## Bos taurus Clustered mitochondria protein homolog (CLUH)

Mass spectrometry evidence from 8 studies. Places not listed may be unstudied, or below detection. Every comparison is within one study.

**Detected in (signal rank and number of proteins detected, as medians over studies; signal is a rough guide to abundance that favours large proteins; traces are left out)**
rumen epithelium	no. 410 of 3000 (1 study)
kidney	no. 550 of 5200 (1 study)
MDBK cells (Bos taurus with Caprine alphaherpesvirus 1)	no. 430 of 3100 (1 study)
MDBK cells	no. 470 of 3100 (1 study)
granulosa cells	no. 1100 of 4100 (1 study)
corpus luteum	no. 1000 of 1700 (1 study)
blastocyst	no. 1400 of 2300 (1 study)
myoblasts	no. 2600 of 4800 (1 study)
testis	no. 3000 of 4400 (1 study)

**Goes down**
conventional differentiation medium vs undifferentiated myoblasts in myoblast medium [primary bovine myoblast lines derived from skeletal muscle and expanded in culture]: 2.4× (n=2)